# Homo sapiens TNKS – Poly [ADP-ribose] polymerase tankyrase-1 [O95271]

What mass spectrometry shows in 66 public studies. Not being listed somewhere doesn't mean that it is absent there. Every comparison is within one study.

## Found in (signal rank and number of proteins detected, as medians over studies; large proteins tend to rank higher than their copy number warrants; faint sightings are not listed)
- head and neck squamous cell carcinoma tumor	no. 1900 of 9200 (1 study)
- iPSC-derived macrophages	no. 1900 of 9100 (1 study)
- ovarian tumor	no. 2200 of 8900 (1 study)
- HFFF-TERT fibroblasts (Homo sapiens with human cytomegalovirus)	no. 1900 of 5800 (1 study)
- D283 Med cells	no. 2800 of 9600 (1 study)
- KM12SM cells	no. 2800 of 6700 (1 study)
- A549 cells (Homo sapiens with Influenza A virus)	no. 3400 of 8600 (1 study)
- KM12C cells	no. 3100 of 6800 (1 study)
- SW620 cells	no. 3100 of 6800 (1 study)
- K029A cells	no. 3400 of 6600 (1 study)
- pluripotent stem cells	no. 3400 of 5600 (1 study)
- iPSC-derived dopaminergic neurons	no. 4300 of 8800 (1 study)
- MDA-MB-231 cells	no. 4400 of 9500 (2 studies, 3100 to 5800)
- Flp-In 293 cells	no. 4100 of 7700 (1 study)
- HMy2.C1R cells	no. 4200 of 7700 (1 study)
- SH-SY5Y cells	no. 4700 of 9400 (1 study)
- RKO cells	no. 3600 of 5200 (1 study)
- AsPC-1 cells	no. 4100 of 6700 (1 study)
- A-498 cells	no. 4300 of 7400 (1 study)
- HEK293T cells	no. 4700 of 8000 (2 studies, 3700 to 5700)
- KBM-7 cells	no. 4700 of 7500 (1 study)
- K562 cells	no. 4900 of 7900 (2 studies, 4500 to 5200)
- prefrontal cortex	no. 5100 of 8500 (1 study)
- induced pluripotent stem cells	no. 5200 of 8700 (2 studies, 4600 to 5700)
- embryoid bodies	no. 5500 of 9500 (1 study)
- Ewing sarcoma cells	no. 4900 of 7300 (1 study)
- OCI-Ly1 cells	no. 5200 of 7900 (1 study)
- SK-MEL-147 cells	no. 5300 of 8000 (1 study)
- HMC3 cells	no. 5400 of 8100 (2 studies, 5200 to 5600)
- JJN-3 cells	no. 5500 of 8400 (1 study)
- RC-K8 cells	no. 5400 of 7800 (1 study)
- HEK293 cells	no. 5700 of 8200 (5 studies, 3000 to 6600)
- NCI-H929 cells	no. 5800 of 8500 (1 study)
- HT-1080 cells	no. 6100 of 8900 (1 study)
- HCT116 cells	no. 6700 of 11000 (1 study)
- IMR-90 cells	no. 6100 of 8800 (1 study)
- LS180 cells	no. 7200 of 11000 (1 study)
- 1321N1 cells	no. 7300 of 11000 (1 study)
- MDA-MB-468 cells	no. 7400 of 11000 (1 study)

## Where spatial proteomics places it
- centrosome	HEK293 cells
- mitochondrion (UniProt gives cytoplasm and Golgi)	iNeurons

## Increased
- human A375 melanoma cells; riboflavin-deficient vs 1 µM riboflavin medium, 96 h: 1.7-fold (n=5)
- human HCT116 cells with auxin-inducible degron-tagged UPF1; auxin-induced UPF1 depletion (12 h) vs DMSO: 2.5-fold (n=3)
- human HCT116 cells with auxin-inducible degron-tagged UPF1; auxin-induced UPF1 depletion (15 h) vs DMSO: 2.2-fold (n=5)
- human HCT116 cells with auxin-inducible degron-tagged UPF1; auxin-induced UPF1 depletion (18 h) vs DMSO: 2.5-fold (n=5)
- human HCT116 cells with auxin-inducible degron-tagged UPF1; auxin-induced UPF1 depletion (24 h) vs DMSO: 6.9-fold (n=4)
- human HEK293 wild-type cells; hypoxia (1% O2, 1 week) vs normoxia (21% O2): 1.7-fold (n=3)
- human HFFF-TERT fibroblasts; MG132 (from 2 h after infection) vs no MG132, in vaccinia virus infection at 12 h: 2.5-fold (n=3)
- human HT-1080 fibrosarcoma cells; elesclomol with CuCl2 vs vehicle (DMSO): 1.8-fold (n=3)
- human IMR90 lung fibroblasts; 8 uM Bortezomib (4 h) vs untreated, proliferative cells: 1.9-fold (n=4)
- human IMR90 lung fibroblasts; 8 uM Bortezomib (4 h) vs untreated, senescent cells: 2.1-fold (n=4)
- human hiPSC-derived Ngn2-induced neurons vs human hiPSCs; Ngn2-induced neurons (18 days) vs hiPSCs: 8.2-fold (n=2)
- human JMSU1 bladder cancer cells; erdafitinib-resistant vs parental: 1.5-fold (n=3)
- human OPM2 multiple myeloma cells; 3 nM carfilzomib (16 h) vs DMSO: 1.8-fold (n=3)
- human PSN1 pancreatic cancer cells; JNJ-64619178 plus indisulam (96 h) vs DMSO: 1.6-fold (n=8)
- human ReNcell neural stem cells differentiated into neurons; day 8 vs day 0 of neuronal induction, 3D culture: 1.5-fold (n=2)
- human ReNcell neural stem cells differentiated into neurons; day 18 vs day 0 of neuronal induction, 3D culture: 1.5-fold (n=2)
- human SH-SY5Y neuroblastoma cells; differentiated vs undifferentiated, wild type: 5.5-fold (n=3)

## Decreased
- embryoid bodies differentiated from human hi12 iPSCs vs human hi12 induced pluripotent stem cells; embryoid bodies vs iPSCs: 1.3-fold (n=3)
- human HEK293 cells; COX6B1 knockout vs wild type: 1.5-fold (n=3)
- human HEK293 cells; ATP5F1B knockout vs wild type: 1.6-fold (n=3)
- human HMC3 microglia cells; PLD3 knockout vs wild type: 1.5-fold (n=3)
- H9 human embryonic stem cells differentiating into induced neurons by NGN2 induction; day 6 vs day 0 of neuronal differentiation: 1.3-fold (n=2)
- human induced pluripotent stem cells differentiated into keratinocytes in culture; day 17 of differentiation vs day 0: 1.5-fold (n=5)
- human KOLF2.1J iPSCs differentiated into neurons in culture; day 3 of neuronal differentiation vs undifferentiated iPSCs: 2.1-fold (n=5)
- human NGN3-inducible iPSC-derived neurons (NGN3m line) differentiated in culture; day 3 vs day 0 of doxycycline-induced NGN3 differentiation: quantified only in Day 0 (n=3)
- human NGN3-inducible iPSC-derived neurons (NGN3m line) differentiated in culture; day 5 vs day 0 of doxycycline-induced NGN3 differentiation: quantified only in Day 0 (n=3)
- human Ff-I01 iPSCs differentiated into hepatocyte-like cells in 2D culture; day 11 of differentiation vs day 0 iPSCs: 1.9-fold (n=3)
- human Ff-I01 iPSCs differentiated into hepatocyte-like cells in 2D culture; day 13 of differentiation vs day 0 iPSCs: 1.9-fold (n=3)
- human K029A melanoma cells; chronic BRAF-inhibitor resistant vs parental, both DMSO-treated: 2.2-fold (n=3)
- human LUHMES cells differentiated towards neurons in culture; day 15 of differentiation vs day 0, wild type: quantified only in WT day 0 (n=3)
- human PANC-1 pancreatic cancer cells; RMC-7977 (168 h) vs DMSO: 2.1-fold (n=3)
- human PaTu-8902 pancreatic cancer cells; 5 uM brequinar (7 days) vs DMSO: 1.3-fold (n=3)

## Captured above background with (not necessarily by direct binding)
- anti-V5 pull-downs from native lysates of human HEK293 cells transfected with EGFP or FIH-V5; FIH-V5 pull-down vs EGFP control, native lysis: quantified only in FIH-V5 bait (n=4)
- Af1521 macrodomain pull-downs from human HEK293T cells expressing YFP-PARP14 vs empty control-bead pull-downs from human HEK293T cells expressing YFP-PARP14; Af1521 beads vs empty beads, with macrodomain 1 mutant PARP14 expressed: quantified only in MD1 Af1521 (n=5, technical repeats)
- Strep-Tactin pull-downs from human Jurkat T cells; ARHGAP45-OST pull-down vs untagged control pull-down, 2 min anti-CD3: 16-fold (n=3)
- Strep-Tactin pull-downs from human Jurkat T cells; ARHGAP45-OST pull-down vs untagged control pull-down, 5 min anti-CD3: 12-fold (n=2)
- streptavidin pull-downs of newly synthesized extracellular matrix proteins from human NCI-H358 lung carcinoma cell tumoroids; Ac4GalNAz-labelled pull-down vs vehicle (DMSO) pull-down: quantified only in tumoroid Ac4GalNAz (n=4)
- anti-FLAG pull-downs from lactate-purified human pluripotent stem cell-derived cardiomyocytes; FLAG-ALPK3 pull-down vs empty vector control pull-down: quantified only in FLAG-ALPK3 (n=5)
- human UWB1.289 BRCA1-null ovarian carcinoma cells, rucaparib-bead pull-downs; rucaparib-bead pull-down vs pull-down with free rucaparib competition: 16-fold (n=3)

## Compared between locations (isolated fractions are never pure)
- Homo sapiens CD4+ T cells; nucleus vs cytosol, resting cells: 1.8-fold lower (n=3)
- Homo sapiens CD4+ T cells; membrane/organelle fraction vs cytosol, resting cells: 1.6-fold lower (n=3)